dnaX (DNA polymerase III subunit gamma/tau) in Bordetella pertussis

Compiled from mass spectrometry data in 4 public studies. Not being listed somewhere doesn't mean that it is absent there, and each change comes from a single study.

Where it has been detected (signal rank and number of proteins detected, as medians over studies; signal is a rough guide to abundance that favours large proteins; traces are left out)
• cultured cells [rank 720 of 1500 (3 studies, 690 to 860)]

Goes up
• Bordetella pertussis Tohama I cultured in Steiner-Scholte medium | hfq deletion vs wild type, both in iron-depleted medium | 3.2x (n=4)
• Bordetella pertussis Tohama I cultured in Steiner-Scholte medium | iron-depleted vs iron-replete medium, hfq mutant | 4.8x (n=4)